Neurospora crassa Pyruvate decarboxylase (ilv-5) [Q7S4N8]

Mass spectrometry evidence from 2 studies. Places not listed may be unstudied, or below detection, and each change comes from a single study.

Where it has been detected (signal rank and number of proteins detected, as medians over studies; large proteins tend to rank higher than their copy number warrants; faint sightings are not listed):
- conidia; #170 of 3600 (1 study)
- mycelium; #610 of 3600 (1 study)
- cultured cells; #1200 of 3600 (1 study)